== Mus musculus Chitinase-like protein 4 (Chil4) ==

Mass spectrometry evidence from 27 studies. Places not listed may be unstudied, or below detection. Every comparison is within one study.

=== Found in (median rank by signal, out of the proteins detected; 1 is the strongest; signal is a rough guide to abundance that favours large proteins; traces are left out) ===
saliva [#14 of 2700 (1 study)]
oral lavage [#12 of 200 (1 study)]
alveolar type 2 cells [#110 of 3700 (1 study)]
bronchoalveolar lavage fluid [#75 of 1100 (3 studies, 54 to 210)]
alveolar macrophages [#540 of 4000 (1 study)]
lung neutrophils [#1100 of 4200 (1 study)]
stomach [#1800 of 7400 (2 studies, 170 to 3500)]
colon (Mus musculus with Citrobacter rodentium) [#1500 of 4700 (1 study)]
lung [#1800 of 6600 (5 studies, 460 to 5100)]
lineage-negative bone marrow cells [#2000 of 4000 (1 study)]
AML cells [#3400 of 5600 (1 study)]
forearm bone [#3900 of 6400 (1 study)]
kidney [#4400 of 6600 (2 studies, 3200 to 5500)]

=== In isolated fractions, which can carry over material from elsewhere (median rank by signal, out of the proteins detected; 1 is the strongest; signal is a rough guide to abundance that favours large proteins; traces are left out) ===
pancreas, extracellular matrix-enriched fraction [#150 of 1200 (1 study)]
bone marrow, membranes [#1600 of 8500 (1 study)]

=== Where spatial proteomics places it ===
cytoplasm [liver]

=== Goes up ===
kidney of adult male C57BL/6 mice | sepsis-associated acute kidney injury vs sepsis without kidney injury, both 24 h after LPS | 1.8× (n=6)
lung tissue of mice | bleomycin-induced fibrosis at day 28 vs healthy day 0 | 4.6× (n=4)
lung of adult C57BL/6J mice | bleomycin (21 days) vs PBS, in wild type | 1.6× (n=3)

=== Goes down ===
leukemia stem cell-enriched GFP+Kit+ bone marrow cells from mice transplanted with LSK cells transduced with an oncogene | AML1-ETO-driven vs MLL-AF9-driven leukemia | 3.2× (n=4)
lung of adult C57BL/6J mice | Adh5 knockout vs wild type, both bleomycin-treated | 1.7× (n=3)

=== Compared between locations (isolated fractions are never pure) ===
Mus musculus | cTECs vs mTECs | 3.9× lower (n=3)